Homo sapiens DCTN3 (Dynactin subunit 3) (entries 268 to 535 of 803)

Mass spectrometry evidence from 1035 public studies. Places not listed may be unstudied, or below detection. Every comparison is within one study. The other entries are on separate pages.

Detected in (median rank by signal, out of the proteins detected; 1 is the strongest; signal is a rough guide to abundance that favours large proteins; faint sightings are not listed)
A549-hACE2 cells (Homo sapiens with Severe acute respiratory syndrome coronavirus 2)  rank 2000 of 6700 (1 study)
SK-N-SH cells (Homo sapiens with Japanese encephalitis virus)  rank 1400 of 3200 (1 study)
A549-hACE2 cells  rank 2000 of 6700 (1 study)
HaCaT cells  rank 2100 of 7100 (4 studies, 1500 to 2800)
NCI-H23 cells  rank 1800 of 5400 (2 studies, 1400 to 2200)
mesenchymal stem cells  rank 1700 of 4800 (4 studies, 1200 to 3500)
RD cells  rank 2100 of 7700 (2 studies, 2100 to 2200)
iPSC-derived macrophages  rank 1800 of 5300 (3 studies, 1200 to 2400)
intrahepatic cholangiocarcinoma cell lines  rank 1300 of 2700 (1 study)
MDA-MB-415 cells  rank 1600 of 4000 (1 study)
olfactory bulb  rank 1400 of 3000 (2 studies, 1200 to 1500)
EGI-1 cells  rank 1900 of 5800 (1 study)
transplanted colon organoids  rank 1700 of 4700 (1 study)
BT-20 cells  rank 1900 of 6000 (2 studies, 1300 to 2500)
soleus muscle  rank 1500 of 3600 (1 study)
1321N1 cells  rank 2600 of 11000 (1 study)
pancreatic duct-like organoids  rank 1800 of 5200 (2 studies, 1700 to 1900)
primary hepatocytes  rank 1800 of 5400 (2 studies, 1800 to 1900)
lymph node perfusate  rank 960 of 1500 (1 study)
right atrium  rank 1800 of 5200 (2 studies, 1700 to 1900)
pluripotent stem cell-derived neurons  rank 1600 of 4100 (1 study)
IGROV1 cells  rank 1800 of 5200 (1 study)
jejunal mucosa  rank 2000 of 6400 (1 study)
Ewing sarcoma cells  rank 2200 of 7300 (1 study)
iPSC-derived astrocytes  rank 2100 of 6800 (4 studies, 1100 to 3100)
HaCaT cells (Homo sapiens with Human alphaherpesvirus 1)  rank 1900 of 5800 (1 study)
dermal lymphatic endothelial cells  rank 1700 of 4600 (1 study)
hepatic progenitor cells  rank 1500 of 3400 (1 study)
WM239A cells  rank 2100 of 7200 (1 study)
A375 cells  rank 2000 of 6200 (10 studies, middle half 1600 to 2500)
KGN cells  rank 1600 of 4100 (3 studies, 880 to 1900)
monocytes (Homo sapiens with Zika virus)  rank 1400 of 2800 (1 study)
esophagus  rank 1900 of 5800 (3 studies, 1800 to 2300)
Ewing sarcoma xenograft tumors (Homo sapiens with Mus musculus)  rank 1900 of 5600 (1 study)
N/TERT keratinocytes  rank 1700 of 4700 (1 study)
kidney  rank 1500 of 3600 (6 studies, 1200 to 2400)
fibroblasts (Homo sapiens with Murine respirovirus)  rank 2200 of 7300 (1 study)
H1792 cells  rank 1400 of 2900 (1 study)
neuroepithelial stem cells  rank 1500 of 3200 (1 study)
glioblastoma cells  rank 2000 of 6400 (5 studies, 870 to 2900)
left ventricle  rank 1800 of 5000 (5 studies, 1200 to 3300)
NCI-H660 cells  rank 2500 of 9500 (1 study)
LUHMES cells  rank 1800 of 4700 (2 studies, 1700 to 1800)
coronary artery smooth muscle cells  rank 1600 of 3600 (2 studies, 1300 to 1800)
A549-ACE2 cells  rank 1900 of 5700 (3 studies, 1800 to 2000)
MCF-7 cells  rank 1900 of 5600 (24 studies, middle half 1400 to 2400)
endothelial cells  rank 1700 of 4300 (1 study)
heart left ventricle  rank 1900 of 5500 (3 studies, 1700 to 2000)
DAOY cells  rank 2000 of 5900 (2 studies, 1900 to 2000)
Calu-3 cells (Homo sapiens with Severe acute respiratory syndrome coronavirus 2)  rank 2200 of 7400 (3 studies, 1900 to 3900)
RCC4 cells  rank 2100 of 6300 (1 study)
OECM-1 cells  rank 2100 of 6700 (1 study)
pericytes (Homo sapiens with Human immunodeficiency virus 1 with Severe acute respiratory syndrome coronavirus 2)  rank 2100 of 6500 (1 study)
brown adipocytes  rank 1400 of 3100 (1 study)
A549-ACE2 cells (Homo sapiens with Severe acute respiratory syndrome coronavirus 2)  rank 2000 of 5700 (3 studies, 1800 to 2200)
lung adenocarcinoma cells  rank 2200 of 7100 (2 studies, 1300 to 3200)
prostate tumor orthograft (Homo sapiens with Mus musculus)  rank 1400 of 3000 (1 study)
SK-N-SH cells  rank 1500 of 3300 (1 study)
COR-L24 cells  rank 2400 of 8500 (1 study)
temporal lobe  rank 1600 of 3800 (1 study)
PC-3 cells  rank 2100 of 6400 (9 studies, middle half 1900 to 2300)
monocyte-derived mature dendritic cells  rank 1600 of 3900 (1 study)
neutrophils  rank 1400 of 2900 (5 studies, 450 to 1800)
monocyte-derived mature dendritic cells (Homo sapiens with Human alphaherpesvirus 2)  rank 1700 of 3900 (1 study)
CD34+ hematopoietic stem/progenitor cells  rank 2200 of 7000 (1 study)
A-498 cells  rank 1900 of 5300 (2 studies, 1700 to 2200)
T cells  rank 1600 of 3700 (5 studies, 1100 to 2400)
trophoblast stem cells  rank 1900 of 5200 (2 studies, 1300 to 2500)
RKO cells  rank 2100 of 5900 (7 studies, 1300 to 3900)
HFF-1 cells (Homo sapiens with Human betaherpesvirus 5)  rank 1900 of 5100 (1 study)
A1847 cells  rank 1800 of 4400 (1 study)
cardiac microtissue  rank 1500 of 3300 (1 study)
A549 cells (Homo sapiens with Influenza B virus)  rank 2000 of 5300 (1 study)
thyroid gland  rank 1700 of 4100 (2 studies, 1300 to 2100)
NCI-H2030 cells  rank 2000 of 5600 (2 studies, 1200 to 2800)
mature monocyte-derived dendritic cells (Homo sapiens with human herpesvirus 2)  rank 1700 of 3800 (1 study)
iPSC-derived myoblasts  rank 2000 of 5700 (1 study)
breast tumor  rank 1700 of 4100 (5 studies, 1400 to 2300)
LNCaP AI cells  rank 2200 of 6700 (1 study)
fibroblasts (Homo sapiens with Human betaherpesvirus 5)  rank 2200 of 6900 (1 study)
A549 cells  rank 2200 of 6700 (22 studies, middle half 1800 to 2600)
mammary xenograft tumor (Homo sapiens with Mus musculus)  rank 2400 of 8100 (1 study)
SUM159PT cells  rank 2000 of 5600 (5 studies, 880 to 2900)
colon  rank 1800 of 4400 (7 studies, 1300 to 3100)
Huh7 cells  rank 2300 of 7400 (9 studies, middle half 1400 to 2900)
pancreas  rank 2000 of 5400 (4 studies, 1800 to 2600)
keratinocytes  rank 1700 of 4100 (4 studies, 450 to 2000)
midbrain organoids  rank 1800 of 4400 (2 studies, 1300 to 2300)
BJ fibroblasts  rank 1400 of 2500 (1 study)
cervical squamous cell carcinoma cells  rank 2200 of 6300 (1 study)
HEK293T cells  rank 2100 of 5700 (33 studies, middle half 1400 to 2700)
induced pluripotent stem cells  rank 2400 of 7700 (11 studies, middle half 2200 to 3500)
hippocampus  rank 1800 of 4200 (3 studies, 1200 to 3400)
A2780 cells  rank 2400 of 7300 (3 studies, 2100 to 2600)
monocytes  rank 1500 of 3000 (3 studies, 1300 to 1600)
infrarenal aorta  rank 1300 of 2300 (1 study)
ovarian tumor  rank 2400 of 7300 (3 studies, 1900 to 2600)
mature monocyte-derived dendritic cells  rank 1700 of 3800 (1 study)
chronic lymphocytic leukemia cells  rank 1700 of 3800 (3 studies, 980 to 2000)
Panc 10.05 cells  rank 2100 of 5500 (1 study)
H4 neuroglioma cells  rank 1600 of 3500 (1 study)
head and neck squamous cell carcinoma tumor  rank 2700 of 9200 (1 study)
heart  rank 1800 of 4200 (3 studies, 950 to 1900)
glioblastoma tumor  rank 1600 of 3100 (1 study)
DKFZ-BT66 cells  rank 2100 of 5700 (1 study)
T47D cells  rank 1800 of 4300 (8 studies, middle half 1500 to 2200)
iPSC-derived podocytes  rank 1600 of 3400 (1 study)
brainstem organoids  rank 1500 of 3000 (1 study)
tumor interstitial fluid  rank 1300 of 2200 (1 study)
QBI-293 cells  rank 2400 of 7000 (1 study)
exocrine pancreas parenchyma  rank 2200 of 5900 (1 study)
frontal lobe  rank 1500 of 3000 (1 study)
MD55A3 cells  rank 2500 of 7700 (1 study)
glioma stem cells  rank 2600 of 8500 (2 studies, 2300 to 2900)
hepatocyte-like cells  rank 1600 of 3300 (1 study)
DKFZ-BT40 cells  rank 2100 of 5600 (1 study)
H9 embryonic stem cells  rank 1900 of 4600 (1 study)
MDA-MB-231 cells  rank 2000 of 4900 (28 studies, middle half 1600 to 2500)
breast  rank 2300 of 6600 (2 studies, 1900 to 2800)
skin mast cells  rank 1600 of 2900 (1 study)
MV4-11 cells  rank 2300 of 6300 (6 studies, 910 to 3700)
NB1 cells  rank 2600 of 8300 (2 studies, 2200 to 3100)
A549 cells (Homo sapiens with Severe acute respiratory syndrome coronavirus 2)  rank 2000 of 4500 (3 studies, 1900 to 3200)
cultured cancer cells  rank 2700 of 8300 (1 study)
A549 cells (Homo sapiens with Influenza A virus)  rank 2500 of 7100 (4 studies, 2100 to 3800)
LM2 cells  rank 2500 of 7400 (1 study)
MDA-MB-231-LM2 cells  rank 2200 of 5600 (1 study)
HepaRG cells  rank 1400 of 2300 (2 studies, 1200 to 1600)
high-grade glioma  rank 2000 of 4600 (1 study)
renal proximal tubular epithelial cells (Homo sapiens with BK polyomavirus)  rank 2500 of 7500 (1 study)
HK-2 cells (Homo sapiens with Severe acute respiratory syndrome coronavirus 2)  rank 1900 of 4300 (1 study)
MCF10A cells  rank 2300 of 6300 (7 studies, 2100 to 3500)
HT-29 cells  rank 2700 of 8300 (4 studies, 1900 to 4400)
SK-N-BE(2) cells (Homo sapiens with Human alphaherpesvirus 3)  rank 2200 of 5600 (1 study)
OV81.2 cells  rank 2500 of 7200 (1 study)
RPTEC/TERT1 cells  rank 1700 of 3300 (2 studies, 1600 to 1800)
HUVEC-CS cells  rank 2300 of 5900 (1 study)
vertebra bone marrow  rank 2200 of 5400 (1 study)
UM-UC-3 cells  rank 1900 of 4100 (2 studies, 1800 to 2000)
BT-474 cells  rank 2300 of 5800 (4 studies, 1200 to 2500)
RERF-LC-KJ cells  rank 1700 of 3300 (1 study)
C3A cells  rank 1700 of 3400 (1 study)
Flp-In T-REx 293 cells  rank 2700 of 8300 (1 study)
SK-HEP-1 cells  rank 1800 of 3600 (1 study)
peripheral blood AML blasts  rank 2200 of 5500 (1 study)
Caco-2 cells  rank 2300 of 6000 (4 studies, 2300 to 3500)
HepG2 cells  rank 2400 of 6700 (17 studies, middle half 1900 to 3200)
OCI-AML3 cells  rank 2000 of 4300 (3 studies, 650 to 3700)
pancreatic β-like cell spheroids  rank 1500 of 2400 (1 study)
ACHN cells  rank 1800 of 3400 (1 study)
amnion  rank 1400 of 2100 (1 study)
colon mucosa  rank 2000 of 4200 (1 study)
premotor cortex  rank 1800 of 3700 (1 study)
pancreatic stroma  rank 2200 of 5300 (1 study)
dorsolateral prefrontal cortex  rank 1600 of 2800 (1 study)
SupT1 cells  rank 1500 of 2300 (1 study)
motor cortex  rank 1700 of 3000 (1 study)
bronchial epithelial cells  rank 1800 of 3600 (2 studies, 1100 to 2600)
SW620 cells  rank 2600 of 7300 (2 studies, 2300 to 3000)
1BR3-hTERT cells  rank 2600 of 7400 (1 study)
SK-MEL-28 cells  rank 3200 of 11000 (1 study)
peripheral blood leukemia cells  rank 2300 of 5600 (3 studies, 2000 to 2300)
renal proximal tubular epithelial cells  rank 2700 of 7500 (1 study)
A549-ACE2 cells (Homo sapiens with Severe acute respiratory syndrome-related coronavirus)  rank 2300 of 5700 (1 study)
pericytes (Homo sapiens with Severe acute respiratory syndrome coronavirus 2)  rank 2500 of 6500 (1 study)
KYSE-270 cells  rank 2800 of 8300 (1 study)
melanoma tumor  rank 1600 of 2700 (1 study)
OVCAR-8 cells  rank 2500 of 6300 (2 studies, 2200 to 2700)
K029A cells  rank 2500 of 6600 (1 study)
visceral adipose tissue  rank 1500 of 2400 (2 studies)
granulosa cells  rank 2100 of 4600 (3 studies, 1300 to 2600)
Caki-1 cells  rank 1800 of 3400 (1 study)
CHME3 cells  rank 1900 of 3800 (1 study)
OVCAR-3 cells  rank 2900 of 8700 (2 studies, 1400 to 4300)
Caki-2 cells  rank 1800 of 3300 (1 study)
SUIT-2 cells  rank 1400 of 2100 (1 study)
iPSC-derived cardiac cells  rank 2600 of 6800 (1 study)
kidney organoids  rank 1800 of 3500 (1 study)
MelJuSo cells  rank 2200 of 5000 (2 studies, 2100 to 2300)
U251 cells  rank 2300 of 5400 (3 studies, 1200 to 2300)
stem cell-derived cardiomyocyte aggregates  rank 2000 of 4000 (1 study)
THP-1 macrophages  rank 2300 of 5500 (7 studies, 1500 to 2800)
mitral valve  rank 1700 of 3000 (1 study)
iPSC-derived retinal pigment epithelium  rank 2700 of 7600 (1 study)
CFPAC-1 cells  rank 1400 of 2100 (1 study)
Ramos cells  rank 2300 of 5500 (4 studies, 1500 to 2900)
trophectoderm-like cells  rank 2900 of 8600 (1 study)
Hs 578T cells  rank 2400 of 5600 (2 studies, 1900 to 2900)
adipose tissue mast cells  rank 1700 of 3000 (1 study)
SeAx cells  rank 1900 of 3500 (1 study)
ERα-CALUX cells  rank 2200 of 4700 (1 study)
neural stem cell spheroids  rank 1600 of 2600 (1 study)
Huh7 cells (Homo sapiens with MERS coronavirus)  rank 2600 of 6900 (1 study)
K562 cells  rank 2500 of 6100 (17 studies, middle half 2100 to 2900)
ABC-1 cells  rank 1800 of 3300 (1 study)
perirhinal cortex  rank 2200 of 4900 (1 study)
22Rv1 cells  rank 2500 of 6000 (5 studies, 1500 to 2700)
MIA PaCa-2 cells  rank 2500 of 6100 (8 studies, middle half 2400 to 2600)
retinal pigment epithelium  rank 2700 of 7100 (1 study)
skeletal muscle myotubes  rank 1900 of 3600 (1 study)
SK-N-BE(2)-C cells  rank 2200 of 4700 (1 study)
colorectal tumor  rank 2500 of 6100 (3 studies, 1900 to 2700)
bronchial epithelial cells (Homo sapiens with Severe acute respiratory syndrome-related coronavirus)  rank 2400 of 5400 (1 study)
monocyte-derived mature dendritic cells (Homo sapiens with Human alphaherpesvirus 1)  rank 2000 of 3900 (1 study)
AC16 cells (Homo sapiens with Severe acute respiratory syndrome coronavirus 2)  rank 2100 of 4400 (1 study)
LOUCY cells  rank 2000 of 3600 (1 study)
LNCaP cells  rank 2600 of 6300 (5 studies, 1800 to 3100)
LGG275 astrocytoma cells  rank 2400 of 5300 (1 study)
pericytes  rank 2600 of 6500 (1 study)
MDA-MB-468 cells  rank 2600 of 6200 (4 studies, 2000 to 3300)
HCT116 cells  rank 2600 of 6100 (22 studies, middle half 1900 to 3200)
proximal tubular epithelial cells  rank 2600 of 6400 (1 study)
prostate cancer cells  rank 3000 of 8400 (2 studies, 2900 to 3100)
bronchial epithelial cells (Homo sapiens with Severe acute respiratory syndrome coronavirus 2)  rank 2400 of 5400 (1 study)
Huh-7 Lunet cells  rank 1700 of 2700 (1 study)
KM12 cells  rank 2400 of 5500 (2 studies, 2300 to 2500)
placental villi (Homo sapiens with Zika virus)  rank 1900 of 3200 (1 study)
OCI cells  rank 1800 of 2900 (1 study)
MUTZ-3 cells  rank 2100 of 4200 (1 study)
C1R cells  rank 1600 of 2200 (1 study)
NCI-H1568 cells  rank 2800 of 7200 (1 study)
adrenal gland  rank 2600 of 6300 (3 studies, 1900 to 2900)
induced regulatory T cells  rank 1900 of 3500 (1 study)
patient-derived tumoroids  rank 2700 of 6600 (1 study)
colorectal cancer organoids  rank 2600 of 6200 (1 study)
craniopharyngioma  rank 2000 of 3600 (1 study)
stem cell-derived cerebral organoids  rank 2500 of 5600 (1 study)
Hep3B2.1-7 cells  rank 2700 of 6600 (1 study)
OPM-2 cells  rank 3000 of 8100 (1 study)
memory T cells  rank 2500 of 5500 (1 study)
low-density neutrophils  rank 1900 of 3100 (1 study)
HMC3 cells  rank 3000 of 8100 (2 studies, 3000 to 3100)
placental villi  rank 1900 of 3200 (1 study)
paraganglioma  rank 2000 of 3500 (1 study)
hepatocytes  rank 2300 of 4800 (2 studies, 1800 to 2800)
astrocytes (Homo sapiens with Severe acute respiratory syndrome coronavirus 2)  rank 2500 of 5600 (1 study)
MEG-01 cells  rank 2900 of 7300 (2 studies, 2700 to 3100)
SW1710 cells  rank 1700 of 2500 (1 study)
pelvis  rank 2500 of 5400 (1 study)
iPSC-derived cardiomyocyte differentiation culture  rank 2200 of 4400 (1 study)
embryoid bodies  rank 2900 of 7200 (1 study)
podocytes  rank 1700 of 2400 (1 study)
mammary epithelial and breast cancer cell lines  rank 2200 of 4300 (1 study)
KMS-34 cells  rank 2300 of 4700 (1 study)
differentiated neurons  rank 1900 of 3200 (1 study)
urothelial cells  rank 3000 of 7500 (1 study)
HSMM-C3 cells  rank 2200 of 4100 (1 study)
THP-1 cells  rank 2700 of 6000 (9 studies, middle half 2200 to 3100)
honeycomb cyst airway  rank 2100 of 3500 (1 study)
gastric cancer cell lines  rank 3000 of 7500 (1 study)
THP-1 macrophages (Homo sapiens with Vaccinia virus)  rank 2900 of 7200 (1 study)
PEER cells  rank 2000 of 3400 (1 study)
bone marrow mesenchymal progenitor cells  rank 2000 of 3500 (1 study)
iPSC-derived midbrain progenitor cells  rank 2800 of 6700 (1 study)
lymphoblastoid cells  rank 1800 of 2700 (1 study)
THP-1 cells (Homo sapiens with Semliki Forest virus)  rank 2400 of 4900 (1 study)
activated CD4+ T cells  rank 2000 of 3400 (1 study)
Calu-3 cells  rank 3000 of 7400 (2 studies, 1800 to 4200)
DLD-1 cells  rank 2600 of 5600 (6 studies, 1800 to 3300)
Caco-2 cells (Homo sapiens with Severe acute respiratory syndrome coronavirus 2)  rank 2500 of 5100 (4 studies, 2100 to 3700)
intestinal organoid monolayers (Homo sapiens with microbial community)  rank 2800 of 6300 (1 study)
kidney cortex  rank 2800 of 6200 (1 study)
placenta barrier model  rank 3000 of 7000 (1 study)
enteroids  rank 2800 of 6300 (1 study)
diffuse intrinsic pontine glioma cells  rank 2100 of 3300 (1 study)
CD4+CCR6+ T cells  rank 2500 of 5000 (1 study)
hepatocyte spheroids  rank 2200 of 3700 (1 study)
myocardium  rank 1900 of 2800 (1 study)